Title: Angpt1, Angiopoietin-1 in Mus musculus

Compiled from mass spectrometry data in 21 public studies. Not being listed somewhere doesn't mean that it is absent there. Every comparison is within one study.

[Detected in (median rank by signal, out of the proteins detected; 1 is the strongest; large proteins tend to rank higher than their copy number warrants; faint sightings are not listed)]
hematopoietic progenitor cells — rank 3700 of 6600 (1 study)
spleen — rank 4200 of 8300 (5 studies, 3800 to 5400)
soleus muscle — rank 3200 of 4800 (1 study)
left atrium — rank 3500 of 5500 (1 study)
mast cells — rank 3900 of 6600 (1 study)
right atrium — rank 3600 of 5500 (1 study)
lung — rank 4100 of 6600 (4 studies, 3700 to 5000)
bone marrow inflammatory monocytes — rank 4400 of 6700 (1 study)
fibroblasts — rank 5100 of 7900 (1 study)
primary neurons — rank 5800 of 9200 (1 study)

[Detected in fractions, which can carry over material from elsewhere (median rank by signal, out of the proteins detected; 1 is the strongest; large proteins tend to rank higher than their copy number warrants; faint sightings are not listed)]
blood serum, depleted of abundant proteins — rank 110 of 1700 (2 studies, 97 to 120)
SCLC cells, extracellular vesicles — rank 490 of 2300 (1 study)

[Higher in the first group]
trametinib plus nintedanib (3 days) vs untreated [secreted proteins in concentrated culture supernatant of mouse 9091 pancreatic cancer cells]: 18x (n=3)
trametinib plus nintedanib (7 days) vs untreated [secreted proteins in concentrated culture supernatant of mouse 9091 pancreatic cancer cells]: 34x (n=3)
4 weeks vs 1 week of age [spleen of C57BL/6J mice]: 3x (n=10)

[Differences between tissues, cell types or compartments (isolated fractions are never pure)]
lung vs liver, ZT7 [Mus musculus nuclear extract]: quantified only in Lung ZT7 (n=3)